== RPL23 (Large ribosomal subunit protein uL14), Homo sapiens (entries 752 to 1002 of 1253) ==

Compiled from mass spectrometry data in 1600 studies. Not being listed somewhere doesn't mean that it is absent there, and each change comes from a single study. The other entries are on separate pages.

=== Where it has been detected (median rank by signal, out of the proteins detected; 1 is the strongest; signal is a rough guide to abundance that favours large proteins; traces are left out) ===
* BeWo b30 cells; #930 of 4000 (1 study)
* pancreatic tumor epithelium; #840 of 3200 (1 study)
* embryoid bodies; #1300 of 7200 (1 study)
* glomerulus; #660 of 1800 (4 studies, 400 to 1200)
* 92-1 cells; #830 of 2900 (1 study)
* brainstem; #970 of 4000 (1 study)
* cortical neurons; #720 of 2200 (1 study)
* umbilical cord blood; #720 of 2200 (1 study)
* mammary gland; #480 of 950 (1 study)
* ERα-CALUX cells; #1100 of 4700 (1 study)
* sonicate fluid; #810 of 2700 (1 study)
* cerebellum; #960 of 3700 (4 studies, 470 to 1600)
* placenta; #630 of 1600 (3 studies, 330 to 930)
* kidney; #880 of 3100 (8 studies, middle half 690 to 1100)
* iPSC-derived skeletal muscle cells; #540 of 1200 (1 study)
* UPMM3 cells; #910 of 3200 (1 study)
* coronary artery; #480 of 880 (1 study)
* tumor interstitial fluid; #760 of 2200 (1 study)
* reticulocytes; #550 of 1200 (1 study)
* mature monocyte-derived dendritic cells; #990 of 3800 (1 study)
* SW480 and SW620 cells; #980 of 3700 (1 study)
* PANC-1 and stellate cell co-culture; #760 of 2200 (1 study)
* right atrial appendage; #1000 of 3900 (1 study)
* fibroblastic foci; #740 of 2000 (2 studies, 570 to 910)
* bone marrow stromal cells; #880 of 2800 (2 studies, 850 to 910)
* OSU-CLL cells; #480 of 840 (1 study)
* SUIT-2.028 cells; #700 of 1700 (1 study)
* prostate tumor xenograft; #640 of 1500 (1 study)
* BJ fibroblasts; #840 of 2500 (1 study)
* duodenum; #580 of 1200 (1 study)
* 2-cell embryo; #1300 of 6100 (1 study)
* chronic lymphocytic leukemia cells; #1100 of 3800 (3 studies, 330 to 2400)
* frontal cortex; #1100 of 3900 (4 studies, 930 to 2400)
* 3D intestinal model; #560 of 1100 (1 study)
* dental pulp; #510 of 870 (1 study)
* peripheral blood leukocytes; #1100 of 4100 (1 study)
* CHP-212 cells; #760 of 1900 (1 study)
* soleus muscle; #1200 of 4700 (2 studies, 1000 to 1400)
* lung alveoli; #720 of 1700 (1 study)
* monocyte-derived mature dendritic cells; #1100 of 3900 (1 study)
* breast lobules; #530 of 900 (1 study)
* SW1710 cells; #890 of 2500 (1 study)
* HCA2 fibroblasts; #790 of 2000 (1 study)
* adipose tissue mast cells; #980 of 3000 (1 study)
* carotid atherosclerotic plaque; #1000 of 3000 (2 studies, 930 to 1100)
* colon mucosa; #1100 of 3700 (4 studies, 670 to 1500)
* ACH-3P cells; #930 of 2600 (1 study)
* mature monocyte-derived dendritic cells (Homo sapiens with human herpesvirus 1); #1100 of 3800 (1 study)
* appendix; #830 of 2000 (1 study)
* B cells; #990 of 2900 (3 studies, 260 to 2100)
* gingival crevicular fluid (Homo sapiens with microbial community); #920 of 2500 (1 study)
* iPSC-derived cardioids; #1300 of 4600 (1 study)
* dermal interstitial fluid; #660 of 1300 (1 study)
* skeletal muscle; #910 of 2400 (13 studies, middle half 820 to 1300)
* endometrial stromal cells; #660 of 1300 (1 study)
* sperm; #1100 of 3300 (6 studies, 550 to 1600)
* saliva (microbial community with Homo sapiens); #630 of 1100 (1 study)
* ileal surface epithelium; #610 of 1100 (1 study)
* hippocampus; #1200 of 4200 (3 studies, 1200 to 1400)
* UPMD2 cells; #1100 of 3200 (1 study)
* follicular fluid; #600 of 980 (1 study)
* skin-derived mast cells; #1200 of 4100 (1 study)
* temporal cortex; #1400 of 5300 (1 study)
* HFF cells infected with parasites (Toxoplasma gondii with Homo sapiens); #1200 of 4000 (1 study)
* monocyte-derived mature dendritic cells (Homo sapiens with Human alphaherpesvirus 1); #1200 of 3900 (1 study)
* white matter; #1100 of 3100 (4 studies, 790 to 1300)
* prefrontal cortex; #1400 of 5000 (2 studies, 860 to 1900)
* testis; #1200 of 3900 (2 studies, 300 to 2100)
* ABC-1 cells; #1100 of 3300 (1 study)
* uterine fluid; #950 of 2400 (1 study)
* craniopharyngioma; #1200 of 3600 (1 study)
* peripheral blood mononuclear cells; #1500 of 5900 (5 studies, 430 to 3500)
* left ventricle; #1400 of 5000 (5 studies, 560 to 3600)
* alveoli; #760 of 1400 (1 study)
* Flp-In T-REx 293 cells; #1900 of 8300 (1 study)
* Hs68 cells; #690 of 1200 (1 study)
* MDA-MB-435 cells; #920 of 2000 (1 study)
* midbrain organoids; #1700 of 6300 (1 study)
* infrarenal aorta; #1000 of 2300 (1 study)
* liver microtissues; #770 of 1300 (1 study)
* 3D intestinal model (Homo sapiens with Entamoeba histolytica); #740 of 1200 (1 study)
* blood neutrophils; #1300 of 3900 (8 studies, middle half 1100 to 1500)
* NCM460 cells; #780 of 1300 (1 study)
* monocyte-derived mature dendritic cells (Homo sapiens with Human alphaherpesvirus 2); #1300 of 3900 (1 study)
* K029A cells; #1700 of 6600 (1 study)
* intervertebral disc; #800 of 1400 (1 study)
* adipocytes; #1300 of 3700 (2 studies, 1000 to 1600)
* heart left ventricle; #1400 of 4300 (4 studies, 1300 to 1500)
* mature monocyte-derived dendritic cells (Homo sapiens with human herpesvirus 2); #1400 of 3800 (1 study)
* epiretinal membrane; #750 of 1200 (1 study)
* sputum; #1000 of 2200 (2 studies, 420 to 1700)
* prostate; #1100 of 2500 (3 studies, 520 to 1300)
* substantia nigra; #1600 of 5000 (2 studies, 1500 to 1700)
* internal thoracic artery endothelial cells; #1200 of 3000 (1 study)
* seminal vesicle; #980 of 1800 (1 study)
* meninges; #1100 of 2400 (1 study)
* skeletal muscle fibers; #1100 of 2200 (3 studies, 1100 to 1300)
* RT-112 cells; #1200 of 2600 (2 studies, 780 to 1600)
* cerebral cortex; #1800 of 5500 (5 studies, 860 to 2300)
* colon submucosa/wall; #1300 of 3000 (1 study)
* hepatocyte-like cells; #1400 of 3300 (1 study)
* visceral adipose tissue; #1200 of 2400 (2 studies, 740 to 1600)
* pancreatic tumor stroma; #1000 of 1900 (1 study)
* VM-Cub-1 cells; #1200 of 2400 (1 study)
* left ventricle myocardium; #1300 of 2800 (1 study)
* mitral valve; #1300 of 3000 (1 study)
* blood; #1400 of 3400 (1 study)
* myospheres; #1300 of 2500 (1 study)
* cultured adipocytes; #2000 of 6000 (1 study)
* 1411H cells; #1200 of 2100 (1 study)
* iris; #1400 of 2800 (1 study)
* ocular surface; #1100 of 1600 (1 study)
* left atrium; #2000 of 5300 (1 study)
* temporal artery; #1800 of 4200 (1 study)
* aortic valve; #1800 of 3800 (1 study)
* motor cortex; #1600 of 3000 (1 study)
* low-grade serous ovarian cancer cells; #1700 of 3400 (1 study)
* premotor cortex; #1800 of 3700 (1 study)
* iPSC-derived retinal pigment epithelium; #2700 of 7600 (1 study)
* monocyte-derived dendritic cells; #1400 of 2100 (1 study)
* neutrophils; #1800 of 3100 (4 studies, 810 to 2100)
* occipital artery; #2100 of 4200 (1 study)
* right atrium; #2300 of 5200 (2 studies, 2100 to 2600)
* dorsolateral prefrontal cortex; #1900 of 2800 (1 study)
* mammary epithelial and breast cancer cell lines; #2700 of 4300 (1 study)
* MFM223 and MDA-MB-231 cells; #3900 of 6900 (1 study)

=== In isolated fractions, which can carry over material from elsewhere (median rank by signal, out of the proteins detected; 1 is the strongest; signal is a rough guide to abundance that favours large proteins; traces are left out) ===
* HPDE6-C7 cells, cell-derived extracellular matrix; #8 of 570 (1 study)
* HEK293F cells, cytoplasm; #38 of 5700 (1 study)
* HEK293 cells, polysome fractions 9-10; #33 of 2900 (1 study)
* engineered vascular tissue, ECM-enriched extract (guanidine); #70 of 7800 (1 study)
* HEK293 cells, polysome fractions 11-20; #38 of 2300 (1 study)
* H1299 cells, nuclear inclusions; #47 of 3300 (1 study)
* HEK293F cells, sucrose cushion pellet; #40 of 2000 (1 study)
* UM-UC-3 cells, extracellular matrix; #26 of 650 (1 study)
* EBV B lymphoblastoid cells, cell surface; #56 of 2700 (1 study)
* T47D cells, mitochondria; #50 of 2100 (1 study)
* iPSC-derived cardiac fibroblast matrix, decellularized extracellular matrix; #85 of 5700 (1 study)
* myeloma plasma cells, cell surface; #51 of 2000 (1 study)
* 16HBE14o- cells, microvesicles; #70 of 3800 (1 study)
* RS4;11 cells, cell surface; #62 of 2600 (1 study)
* KOPN-8 cells, cell surface; #58 of 2100 (1 study)
* MDA-MB-231 cells, mitochondria; #60 of 2100 (1 study)
* L363 cells, cell surface; #73 of 3000 (1 study)
* T24 cells, extracellular matrix; #40 of 880 (1 study)
* ARH-77 cells, cell surface; #68 of 2500 (1 study)
* BLaER1 cells, chromatin; #99 of 4800 (1 study)
* SUM159PT cells, lipid droplets; #36 of 620 (1 study)
* THP-1 macrophages, lipid droplets; #59 of 1600 (1 study)
* MCF-12F cells, mitochondria; #69 of 2100 (1 study)
* mammary epithelial cells, ribosomes; #45 of 880 (1 study)
* 16HBE14o- cells, microvesicles (Homo sapiens with Mycobacteroides abscessus); #100 of 4500 (1 study)
* BEL-1 cells, cell surface; #76 of 2300 (1 study)
* HEK293F cells, nucleus; #120 of 5100 (1 study)
* fibroblasts, organelles (Homo sapiens with Murine respirovirus); #130 of 6700 (1 study)
* Huh7 cells, polysomes (Homo sapiens with Dengue virus); #49 of 880 (1 study)
* NGP cells, plasma membrane; #120 of 5500 (1 study)
* Huh7 cells, polysomes (Homo sapiens with Zika virus); #52 of 960 (1 study)
* REH cells, cell surface; #83 of 2300 (1 study)
* HEK293F cells, microsomes; #100 of 3500 (1 study)
* U2OS cells, microtubule-enriched residue; #94 of 2800 (1 study)
* dermal fibroblasts, extracellular matrix; #66 of 1400 (1 study)
* U2OS cells, SDS-insoluble fraction; #57 of 1000 (1 study)
* fibroblasts, organelles; #150 of 6700 (1 study)
* foreskin fibroblasts, nucleus; #130 of 4500 (1 study)
* IMR-90 cells, insoluble fraction; #170 of 7300 (1 study)
* umbilical vein endothelial cells, mitochondria (Homo sapiens with Acinetobacter baumannii); #100 of 2600 (1 study)
* Huh7 cells, polysomes; #65 of 990 (1 study)
* MDA-MB-231 cells, nucleus; #140 of 4600 (1 study)
* BV-173 cells, cell surface; #100 of 2500 (1 study)
* HEK293F cells, cytosol; #110 of 2900 (1 study)
* J82 cells, extracellular matrix; #44 of 430 (1 study)
* monocyte-derived macrophages, cell surface; #64 of 890 (1 study)
* SEM cells, cell surface; #100 of 2400 (1 study)
* Huh7 cells, polysomes (Homo sapiens with Poliovirus); #68 of 990 (1 study)
* SH-SY5Y cells, plasma membrane; #150 of 4600 (1 study)
* foreskin fibroblasts, cytoplasm; #170 of 5900 (1 study)
* MM.1S cells, cell surface; #120 of 2900 (1 study)
* virions (Zaire ebolavirus with Homo sapiens); #130 of 3300 (1 study)
* SH-SY5Y cells, extracellular neuromelanin-like granules; #97 of 1900 (1 study)
* AMO-1 cells, cell surface; #120 of 2600 (3 studies, 120 to 320)
* TOM-1 cells, cell surface; #110 of 2300 (1 study)
* glioblastoma cells, mitochondria-associated membranes; #210 of 7500 (1 study)
* engineered vascular tissue, soluble extract; #220 of 8100 (1 study)
* SUP-B15 cells, cell surface; #120 of 2300 (1 study)
* NB-EBC1 cells, plasma membrane; #190 of 5000 (1 study)
* rhabdomyosarcoma cells, membranes; #180 of 4500 (1 study)
* NLF cells, plasma membrane; #180 of 4300 (1 study)
* RPMI 8226 cells, cell surface; #140 of 2900 (2 studies, 120 to 160)
* HEK293 cells, Sarkosyl-soluble fraction; #160 of 3300 (1 study)
* MRC-5 cells, membranes; #150 of 2800 (1 study)
* A549 cells, nucleus; #110 of 1500 (1 study)
* HEK293T cells, SDS-insoluble fraction; #47 of 280 (1 study)
* fibroblasts, ribosomes; #57 of 400 (1 study)
* BEAS-2B cells, cytoplasm; #180 of 3800 (1 study)
* SK-N-BE(2)-C cells, plasma membrane; #200 of 4900 (1 study)
* NCCIT cells, membranes; #170 of 3400 (1 study)
* kidney organoids, extracellular matrix; #180 of 3500 (1 study)
* MDA-MB-231 cells, cytosol; #190 of 4200 (1 study)
* coronary artery endothelial cells, nucleus; #100 of 1200 (1 study)
* A549 cells, early endosomes (Homo sapiens with Influenza A virus); #260 of 7400 (1 study)
* RPE1 cells, DNA-protein cross-links; #150 of 2200 (1 study)
* Expi293F cells, ribosomes; #63 of 410 (1 study)
* SK-N-AS cells, plasma membrane; #210 of 4400 (1 study)
* pancreatic cancer cell lines, cell surface; #190 of 3600 (1 study)
* NBL-S cells, plasma membrane; #220 of 4800 (1 study)
* RPE-1 cells, cell-derived extracellular matrix; #110 of 1200 (1 study)
* U-87 MG cells, histones; #58 of 320 (1 study)
* HEK293T cells, virus-like particles; #43 of 150 (1 study)
* melanoma cells, 80S monosomes; #55 of 250 (1 study)
* NCI-H358 tumoroids, extracellular matrix extract; #180 of 2500 (1 study)
* melanoma cells, 60S ribosomal subunits; #49 of 200 (1 study)
* IMR-5 cells, plasma membrane; #240 of 4500 (1 study)
* induced pluripotent stem cells, mitochondria-enriched membranes; #210 of 3300 (1 study)
* KE-37 cells, centrosomes; #200 of 3000 (1 study)
* T128 cells, cell surface; #200 of 2800 (1 study)
* KBM-7 cells, chromatin; #230 of 3200 (1 study)
* apoptotic bodies, extracellular vesicles; #190 of 2200 (1 study)
* Kelly cells, plasma membrane; #240 of 3400 (1 study)
* fetal cortex cerebroids, soluble ECM fraction; #230 of 2800 (1 study)
* myoblasts, membranes; #230 of 3000 (1 study)
* C-33 A cells, cytoplasm; #210 of 2300 (1 study)
* SH-SY5Y cells, cell surface; #210 of 2300 (1 study)
* AC16 cells, extracellular vesicles; #200 of 2000 (1 study)
* HEK293 cells, cytosol; #200 of 2200 (2 studies, 93 to 320)
* U2OS cells, nucleus; #210 of 2300 (2 studies, 140 to 280)
* lung, insoluble fraction; #160 of 1400 (1 study)
* HCT116 cells, mitochondria; #230 of 2700 (1 study)
* HEK293T cells, microsomes; #360 of 6400 (1 study)
* HEK293T cells, polyG inclusions; #100 of 520 (1 study)
* A549 cells, late endosomes (Homo sapiens with Influenza A virus); #390 of 7200 (1 study)
* RPE1 cells, chromatin; #320 of 4600 (1 study)
* CD138+ myeloma plasma cells, cell surface; #110 of 510 (1 study)
* HCT116 cells, cytoplasm; #260 of 3000 (2 studies, 180 to 340)
* HEK293 cells, extracellular vesicles; #130 of 770 (1 study)
* HEK293 cells, nucleoplasm; #310 of 3700 (2 studies, 270 to 340)
* SW1353 cells, ribosomes; #96 of 360 (1 study)
* HL-60 cells, nucleus; #200 of 1600 (2 studies, 150 to 250)
* HEK293 cells, chromatin; #340 of 4500 (1 study)
* MOLM-13 cells, mitochondria; #240 of 2100 (1 study)
* HCT116 cells, membranes; #290 of 3100 (2 studies, 260 to 330)
* liver, microsomes; #330 of 3800 (1 study)
* HCT116 cells, nucleus; #300 of 3100 (4 studies, 150 to 770)
* HIPEC cells, extracellular vesicles (Homo sapiens with Human betaherpesvirus 5); #260 of 2300 (1 study)
* PNT2 cells, membranes; #330 of 3000 (1 study)
* iPSC-derived astrocytes, extracellular vesicles (Homo sapiens with JC polyomavirus); #360 of 3600 (1 study)
* U2OS cells, chromatin; #360 of 3600 (2 studies, 150 to 570)
* trophectoderm stem cells, nanovesicles; #280 of 2100 (1 study)
* HEK293T cells, FUS droplets; #300 of 2400 (1 study)
* Expi293F cells, extracellular vesicles; #330 of 2900 (1 study)
* Jurkat cells, extracellular vesicles; #390 of 4100 (2 studies, 330 to 460)
* skin fibroblasts, extracellular vesicles; #140 of 520 (1 study)